# Gallus gallus GTF2F2 (General transcription factor IIF subunit 2) [A0A8V0XDY1]

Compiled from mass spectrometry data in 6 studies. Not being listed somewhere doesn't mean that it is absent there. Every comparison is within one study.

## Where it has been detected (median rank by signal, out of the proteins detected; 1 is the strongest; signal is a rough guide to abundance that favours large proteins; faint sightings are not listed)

- bursa of Fabricius (Gallus gallus with Reticuloendotheliosis virus); rank 1200 of 5600 (1 study)
- chondrogenic micromass culture; rank 1700 of 5900 (1 study)
- DT40 cells; rank 1600 of 4100 (1 study)
- midbrain; rank 2100 of 5800 (1 study)
- liver; rank 3200 of 5300 (1 study)
- brain; rank 3700 of 6300 (1 study)

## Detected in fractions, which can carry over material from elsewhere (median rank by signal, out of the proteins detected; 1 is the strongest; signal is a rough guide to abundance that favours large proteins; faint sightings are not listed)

- DT40 cells, chromatin; rank 1200 of 4200 (1 study)

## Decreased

- day 15 vs day 1 of chondrogenic culture — chondrogenic micromass cultures from chicken embryonic limb bud chondroprogenitor cells — 2.1-fold (n=3)
- day 6 vs day 1 of chondrogenic culture — chondrogenic micromass cultures from chicken embryonic limb bud chondroprogenitor cells — 2.9-fold (n=3)